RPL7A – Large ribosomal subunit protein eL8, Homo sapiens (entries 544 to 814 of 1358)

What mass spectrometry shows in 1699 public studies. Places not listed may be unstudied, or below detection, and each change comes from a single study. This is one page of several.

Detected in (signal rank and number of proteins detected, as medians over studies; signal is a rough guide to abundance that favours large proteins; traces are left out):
• esophagus [no. 220 of 2800 (6 studies, 100 to 410)]
• MCF7 and T47D cells [no. 360 of 7400 (1 study)]
• SU-DIPGXIII cells [no. 220 of 2600 (1 study)]
• differentiated SH-SY5Y cells [no. 160 of 1300 (1 study)]
• melanoma [no. 360 of 7300 (3 studies, 280 to 380)]
• iPSC-derived macrophages [no. 290 of 4500 (4 studies, 180 to 470)]
• embryo [no. 150 of 1200 (1 study)]
• Hs 578T cells [no. 320 of 5600 (2 studies, 280 to 370)]
• urothelial cells (Homo sapiens with BK polyomavirus) [no. 370 of 7500 (1 study)]
• ABC-1 cells [no. 250 of 3300 (1 study)]
• LM3 cells [no. 320 of 5300 (1 study)]
• intestinal epithelial cell monolayers [no. 320 of 5500 (1 study)]
• urothelial cells [no. 380 of 7500 (1 study)]
• induced neurons [no. 330 of 5900 (5 studies, 160 to 640)]
• bone marrow stromal cells [no. 230 of 2800 (2 studies, 160 to 300)]
• pancreatic tumor [no. 310 of 5100 (4 studies, 210 to 1400)]
• keratinocytes [no. 280 of 4100 (6 studies, 140 to 800)]
• KARPAS-45 cells [no. 250 of 3400 (1 study)]
• bone marrow mesenchymal stromal cells [no. 300 of 4800 (2 studies, 280 to 320)]
• breast lobules [no. 130 of 900 (1 study)]
• ACH-3P cells [no. 220 of 2600 (1 study)]
• coronary artery endothelial cells [no. 280 of 3900 (4 studies, 190 to 670)]
• CD8+ T cells [no. 220 of 2400 (4 studies, 160 to 260)]
• bone marrow leukemic blasts [no. 210 of 2200 (1 study)]
• RMG-1 cells [no. 220 of 2500 (1 study)]
• ALL-SIL cells [no. 260 of 3300 (1 study)]
• pancreatic islets [no. 300 of 4700 (3 studies, 200 to 380)]
• LGG275 astrocytoma cells [no. 330 of 5300 (1 study)]
• colorectal tumor [no. 290 of 4000 (5 studies, 84 to 560)]
• mature monocyte-derived dendritic cells (Homo sapiens with human herpesvirus 2) [no. 280 of 3800 (1 study)]
• alveolar type 2 epithelial cells [no. 230 of 2600 (1 study)]
• Mast97 cells [no. 420 of 8700 (1 study)]
• CD8+ T cell clones [no. 240 of 2800 (1 study)]
• Caki-1 cells [no. 210 of 2200 (3 studies, 82 to 230)]
• pericytes (Homo sapiens with Severe acute respiratory syndrome coronavirus 2) [no. 370 of 6500 (1 study)]
• HEK293T cells (Homo sapiens with Human immunodeficiency virus 1) [no. 130 of 800 (1 study)]
• bronchial epithelial cells (Homo sapiens with Severe acute respiratory syndrome-related coronavirus) [no. 340 of 5400 (1 study)]
• internal thoracic artery endothelial cells [no. 250 of 3000 (1 study)]
• KM12L4a cells [no. 350 of 5600 (1 study)]
• WPMY-1 cells [no. 260 of 3100 (1 study)]
• SiHa cells [no. 180 of 1400 (1 study)]
• cortical organoids [no. 320 of 4800 (5 studies, 200 to 1300)]
• endometrial stromal cells [no. 170 of 1300 (1 study)]
• jejunal enterocytes [no. 370 of 6200 (1 study)]
• endothelial cells [no. 240 of 2700 (2 studies, 100 to 380)]
• BT-474 cells [no. 360 of 5800 (4 studies, 110 to 600)]
• prostate tumor xenograft [no. 180 of 1500 (1 study)]
• UPMM2 cells [no. 260 of 3000 (1 study)]
• transplanted colon organoids [no. 320 of 4700 (1 study)]
• 3D bone model [no. 270 of 3300 (1 study)]
• articular cartilage [no. 290 of 3800 (2 studies, 140 to 450)]
• ARPE-19 cells [no. 390 of 6600 (2 studies, 160 to 610)]
• mature monocyte-derived dendritic cells [no. 290 of 3800 (1 study)]
• lymphoblastoid cells [no. 290 of 3600 (2 studies, 180 to 390)]
• jejunal mucosa [no. 380 of 6400 (1 study)]
• skin tumor [no. 280 of 3500 (2 studies, 220 to 350)]
• HPAC cells [no. 240 of 2400 (3 studies, 140 to 360)]
• CD34+ bone marrow cells [no. 310 of 4100 (1 study)]
• hTERT RPE-1 cells [no. 410 of 7100 (3 studies, 110 to 1000)]
• iPSC-derived cortical neurons [no. 370 of 5500 (2 studies, 180 to 550)]
• KYSE-270 cells [no. 450 of 8300 (1 study)]
• oral squamous cell carcinoma tissue [no. 200 of 1700 (1 study)]
• epidermal keratinocytes [no. 270 of 2900 (3 studies, 250 to 300)]
• NB1 cells [no. 460 of 8300 (2 studies, 94 to 820)]
• bone marrow reticulocytes [no. 210 of 1700 (1 study)]
• A549-hACE2 cells [no. 410 of 6700 (1 study)]
• glioblastoma tumor [no. 280 of 3100 (1 study)]
• adrenal gland [no. 400 of 6300 (3 studies, 300 to 580)]
• A549-hACE2 cells (Homo sapiens with Severe acute respiratory syndrome coronavirus 2) [no. 410 of 6700 (1 study)]
• RERF-LC-KJ cells [no. 290 of 3300 (1 study)]
• cervical squamous cell carcinoma cells [no. 400 of 6300 (1 study)]
• intestinal organoid monolayers (Homo sapiens with microbial community) [no. 400 of 6300 (1 study)]
• tonsil [no. 300 of 3600 (2 studies, 200 to 410)]
• SW480 and SW620 cells [no. 310 of 3700 (1 study)]
• BT-549 cells [no. 390 of 5900 (4 studies, 180 to 500)]
• monocyte-derived mature dendritic cells [no. 320 of 3900 (1 study)]
• MRC-5 cells [no. 300 of 3500 (3 studies, 72 to 350)]
• HD-MB03 cells [no. 340 of 4300 (2 studies, 150 to 520)]
• SU.86.86 cells [no. 460 of 7900 (1 study)]
• foreskin fibroblasts [no. 280 of 3000 (3 studies, 110 to 760)]
• differentiated neurons [no. 290 of 3200 (1 study)]
• podocytes [no. 270 of 2700 (2 studies, 120 to 410)]
• SNU-475 cells [no. 170 of 1000 (1 study)]
• renal proximal tubular epithelial cells (Homo sapiens with BK polyomavirus) [no. 460 of 7500 (1 study)]
• MO3.13 cells [no. 210 of 1700 (4 studies, 160 to 370)]
• craniopharyngioma [no. 320 of 3600 (1 study)]
• retinal pigment epithelium [no. 450 of 7100 (1 study)]
• anterior lens capsule [no. 390 of 5500 (1 study)]
• HPAF-II cells [no. 330 of 3800 (2 studies, 180 to 480)]
• lung [no. 300 of 3200 (10 studies, middle half 210 to 470)]
• maternal-fetal contact region [no. 180 of 1200 (1 study)]
• DKFZ-BT66 cells [no. 400 of 5700 (1 study)]
• renal proximal tubular epithelial cells [no. 460 of 7500 (1 study)]
• peripheral blood leukocytes [no. 340 of 4100 (1 study)]
• glioblastoma cells [no. 330 of 3600 (7 studies, 150 to 760)]
• iPSC-derived neural stem cells [no. 210 of 1500 (1 study)]
• intracellular in epithelial cells (Pseudomonas aeruginosa with Homo sapiens) [no. 360 of 4200 (1 study)]
• pheochromocytoma cells [no. 330 of 3600 (1 study)]
• mature monocyte-derived dendritic cells (Homo sapiens with human herpesvirus 1) [no. 340 of 3800 (1 study)]
• primary hepatocytes [no. 390 of 4900 (3 studies, 290 to 410)]
• HSC-6 cells [no. 320 of 3200 (1 study)]
• terminal ileum [no. 220 of 1500 (1 study)]
• Huh7 cells (Homo sapiens with SARS coronavirus) [no. 450 of 6500 (1 study)]
• monocyte-derived mature dendritic cells (Homo sapiens with Human alphaherpesvirus 1) [no. 350 of 3900 (1 study)]
• germinal vesicle oocytes [no. 440 of 6000 (1 study)]
• pelvis [no. 420 of 5400 (1 study)]
• HepaRG cells [no. 270 of 2200 (3 studies, 230 to 330)]
• pancreatic duct-like organoids [no. 410 of 5200 (2 studies, 290 to 530)]
• ReN-derived astrocytes [no. 280 of 2300 (1 study)]
• trophoblast stem cells [no. 420 of 5200 (2 studies, 120 to 720)]
• liver [no. 390 of 4700 (21 studies, middle half 320 to 500)]
• chorionic villi [no. 200 of 1100 (2 studies, 170 to 220)]
• bile duct [no. 300 of 2800 (2 studies, 220 to 380)]
• skin dermal-epidermal junction [no. 180 of 920 (1 study)]
• Purkinje cells [no. 340 of 3400 (1 study)]
• UM-UC-3 cells [no. 370 of 4100 (2 studies, 160 to 580)]
• Huh-7 Lunet cells [no. 300 of 2700 (1 study)]
• epithelium overlying fibroblastic foci [no. 290 of 2500 (1 study)]
• monocyte-derived mature dendritic cells (Homo sapiens with Human alphaherpesvirus 2) [no. 370 of 3900 (1 study)]
• ventricular zone [no. 300 of 2600 (1 study)]
• acute myeloid leukemia cells [no. 390 of 4300 (1 study)]
• brown adipocytes [no. 330 of 3100 (1 study)]
• GP2d cells [no. 470 of 6200 (1 study)]
• hepatocytes [no. 360 of 3500 (7 studies, 230 to 560)]
• monocyte-derived dendritic cells [no. 280 of 2100 (1 study)]
• cortical plate [no. 310 of 2600 (1 study)]
• monocytes [no. 330 of 2900 (4 studies, 160 to 570)]
• cartilage chondrocytes [no. 340 of 3100 (1 study)]
• CHP-212 cells [no. 270 of 1900 (1 study)]
• umbilical cord blood [no. 290 of 2200 (1 study)]
• embryoid bodies [no. 520 of 7200 (1 study)]
• WM989-A6-G3 cells [no. 100 of 280 (1 study)]
• menstrual blood-derived mesenchymal stem cells [no. 220 of 1300 (1 study)]
• 451Lu cells [no. 390 of 4000 (1 study)]
• iPSC-derived midbrain dopaminergic neurons [no. 520 of 6800 (2 studies, 270 to 770)]
• decidua [no. 280 of 1900 (1 study)]
• IMR-32 cells [no. 360 of 3200 (1 study)]
• mature scar [no. 240 of 1400 (1 study)]
• neuroblastoma cells [no. 250 of 1600 (3 studies, 48 to 290)]
• NCI-H1568 cells [no. 540 of 7200 (1 study)]
• cardiac fibroblasts [no. 360 of 3200 (2 studies, 190 to 540)]
• proximal tubular epithelial cells [no. 510 of 6400 (1 study)]
• monocyte-derived macrophages [no. 400 of 3900 (10 studies, middle half 330 to 510)]
• synovial fibroblasts [no. 410 of 4100 (2 studies, 400 to 430)]
• iPSC-derived neural cells [no. 590 of 8300 (1 study)]
• fibroblasts (Homo sapiens with Murine respirovirus) [no. 560 of 7300 (1 study)]
• iPSC-derived skeletal muscle cells [no. 220 of 1200 (1 study)]
• skin [no. 330 of 2400 (14 studies, middle half 210 to 420)]
• coronary artery smooth muscle cells [no. 410 of 3600 (2 studies, 360 to 460)]
• sonicate fluid [no. 360 of 2700 (1 study)]
• fibroblastic foci [no. 300 of 2000 (2 studies, 270 to 330)]
• stem cell-derived islets [no. 470 of 4700 (1 study)]
• iPSC-derived neuronal cells [no. 610 of 7600 (1 study)]
• lung alveoli [no. 290 of 1700 (1 study)]
• iPSC-derived neural stem cells (Homo sapiens with Dengue virus) [no. 270 of 1500 (1 study)]
• OCI-Ly1 cells [no. 620 of 7900 (1 study)]
• Patu-T cells [no. 370 of 2800 (1 study)]
• anus [no. 360 of 2600 (1 study)]
• endometrial organoids [no. 230 of 1100 (1 study)]
• NT2 cells [no. 560 of 6100 (2 studies, 28 to 1100)]
• ovary [no. 430 of 3600 (2 studies, 350 to 510)]
• WaGa cells (Homo sapiens with Merkel cell polyomavirus) [no. 460 of 4200 (1 study)]
• subcutaneous adipose tissue [no. 450 of 3900 (3 studies, 350 to 500)]
• KMS-34 cells [no. 490 of 4700 (1 study)]
• gingival epithelial cells [no. 240 of 1100 (1 study)]
• prostate [no. 360 of 2500 (4 studies, 320 to 1500)]
• amnion [no. 330 of 2100 (1 study)]
• adipocytes [no. 440 of 3700 (2 studies, 300 to 590)]
• intestinal organoids [no. 250 of 1200 (2 studies, 200 to 300)]
• pluripotent stem cell-derived neurons [no. 470 of 4100 (1 study)]
• iPSC-derived neural stem cells (Homo sapiens with Zika virus) [no. 280 of 1500 (1 study)]
• patient-derived glioblastoma cells [no. 470 of 4100 (1 study)]
• B cells [no. 400 of 2900 (3 studies, 220 to 440)]
• cultured adipocytes [no. 570 of 6000 (1 study)]
• small airway [no. 380 of 2600 (1 study)]
• olfactory bulb [no. 430 of 3300 (1 study)]
• HCA2 fibroblasts [no. 330 of 2000 (1 study)]
• pancreatic cancer cell lines [no. 440 of 3500 (1 study)]
• lymph node [no. 330 of 2000 (1 study)]
• RC-K8 cells [no. 660 of 7800 (1 study)]
• 3D intestinal model [no. 250 of 1100 (1 study)]
• thoracic aorta [no. 620 of 6800 (1 study)]
• skin mast cells [no. 410 of 2900 (1 study)]
• tumor-associated macrophages [no. 520 of 4700 (2 studies, 300 to 740)]
• skull bone marrow [no. 500 of 4300 (1 study)]
• pancreatic tumor stroma [no. 330 of 1900 (1 study)]
• urinary bladder [no. 420 of 3100 (2 studies, 280 to 560)]
• gingiva [no. 290 of 1400 (1 study)]
• NCI-H292 cells [no. 350 of 2000 (1 study)]
• dentate gyrus [no. 550 of 4900 (1 study)]
• brainstem [no. 500 of 4000 (1 study)]
• duodenum [no. 290 of 1300 (2 studies, 250 to 330)]
• medial ganglionic eminence [no. 220 of 760 (1 study)]
• vertebral bone [no. 150 of 360 (1 study)]
• macrophages [no. 480 of 3600 (2 studies, 370 to 590)]
• arterial media [no. 210 of 670 (1 study)]
• right atrium [no. 580 of 5200 (2 studies, 530 to 640)]
• hepatocyte spheroids [no. 460 of 3200 (3 studies, 230 to 550)]
• BJ fibroblasts [no. 410 of 2500 (1 study)]
• 2-cell embryo [no. 640 of 6100 (1 study)]
• uterine fluid [no. 400 of 2400 (1 study)]
• myospheres [no. 410 of 2500 (1 study)]
• MSTO-211H spheroids [no. 160 of 360 (1 study)]
• lung airway cells [no. 320 of 1500 (1 study)]
• adipose tissue mast cells [no. 460 of 3000 (1 study)]
• retina [no. 550 of 4100 (2 studies, 470 to 630)]
• hepatic progenitor cells [no. 500 of 3400 (1 study)]
• liver spheroids [no. 520 of 3700 (2 studies, 300 to 750)]
• 3D intestinal model (Homo sapiens with Entamoeba histolytica) [no. 300 of 1200 (1 study)]
• coronary artery [no. 260 of 880 (1 study)]
• air-liquid interface bronchial epithelial cultures (Homo sapiens with Rhinovirus C) [no. 390 of 1900 (1 study)]
• urothelial tumor cells [no. 540 of 3700 (1 study)]
• neural stem cell spheroids [no. 470 of 2600 (1 study)]
• kidney stone [no. 180 of 400 (1 study)]
• urothelial tumoroids [no. 570 of 3800 (1 study)]
• high-grade glioma [no. 540 of 3500 (2 studies, 360 to 730)]
• lateral ganglionic eminence [no. 260 of 770 (1 study)]
• intestine [no. 450 of 2400 (2 studies, 140 to 760)]
• MDA-MB-436 cells [no. 380 of 1600 (1 study)]
• left atrium [no. 680 of 5300 (1 study)]
• meningioma [no. 380 of 1600 (2 studies, 340 to 410)]
• gingival crevicular fluid (Homo sapiens with microbial community) [no. 460 of 2500 (1 study)]
• sensorimotor cortex [no. 530 of 3200 (1 study)]
• ileal surface epithelium [no. 310 of 1100 (1 study)]
• kidney [no. 520 of 3000 (9 studies, middle half 320 to 800)]
• myocardium [no. 510 of 2800 (1 study)]
• paraganglioma [no. 570 of 3500 (1 study)]
• middle temporal gyrus [no. 550 of 3200 (1 study)]
• BeWo b30 cells [no. 620 of 4000 (1 study)]
• seminal vesicle [no. 420 of 1800 (1 study)]
• intervertebral disc [no. 360 of 1400 (1 study)]
• SUIT-2.028 cells [no. 410 of 1700 (1 study)]
• substantia nigra [no. 680 of 4800 (3 studies, 440 to 1600)]
• PeTa cells [no. 600 of 3700 (1 study)]
• heart [no. 520 of 2800 (5 studies, 360 to 660)]
• SGBS preadipocytes [no. 510 of 2600 (1 study)]
• tubulointerstitium [no. 360 of 1300 (1 study)]
• kidney cortex [no. 560 of 3100 (3 studies, 220 to 780)]
• HFFF-TERT fibroblasts (Homo sapiens with human cytomegalovirus) [no. 780 of 5800 (1 study)]
• iPSC-derived retinal pigment epithelium [no. 900 of 7600 (1 study)]
• 1411H cells [no. 480 of 2100 (1 study)]
• cortex-derived Silk-Ovarioids [no. 250 of 580 (1 study)]
• brain [no. 720 of 4700 (5 studies, 340 to 2700)]
• carotid atherosclerotic plaque [no. 590 of 3000 (2 studies, 520 to 650)]
• glomerulus [no. 460 of 1800 (5 studies, 340 to 510)]
• alveoli [no. 410 of 1400 (1 study)]
• medulloblastoma [no. 960 of 7700 (2 studies, 210 to 1700)]
• medulla-derived Silk-Ovarioids [no. 270 of 580 (1 study)]
• TT cells [no. 1000 of 8100 (1 study)]
• breast [no. 530 of 2300 (6 studies, 240 to 950)]
• thyroid [no. 490 of 1900 (3 studies, 490 to 1000)]
• HFF cells infected with parasites (Toxoplasma gondii with Homo sapiens) [no. 710 of 4000 (1 study)]
• striatum [no. 330 of 840 (1 study)]
• sperm [no. 580 of 2600 (9 studies, middle half 350 to 1100)]
• nasal mucosa [no. 560 of 2400 (2 studies, 550 to 580)]
• metastatic tumor [no. 520 of 2100 (1 study)]
• pancreatic stroma [no. 520 of 2000 (1 study)]
• upper respiratory tract swabs (Homo sapiens with Severe acute respiratory syndrome coronavirus 2) [no. 410 of 1200 (1 study)]
• iris [no. 620 of 2800 (1 study)]
• BT12 cells [no. 580 of 2400 (1 study)]
• perirhinal cortex [no. 840 of 4900 (1 study)]
• glomeruli [no. 420 of 1200 (4 studies, 180 to 720)]
• circulating osteoprogenitor cells [no. 640 of 2900 (1 study)]
• left ventricle [no. 850 of 5000 (5 studies, 480 to 1200)]
• colon mucosa [no. 740 of 3700 (4 studies, 280 to 820)]
• skeletal muscle organoids [no. 370 of 920 (1 study)]
• placenta [no. 490 of 1600 (3 studies, 310 to 780)]
• tear fluid and conjunctival cells [no. 410 of 1100 (1 study)]
• naive pluripotent stem cells [no. 820 of 4300 (1 study)]
• cerebral cortex [no. 860 of 4600 (6 studies, 250 to 1500)]
• right atrial appendage [no. 810 of 3900 (1 study)]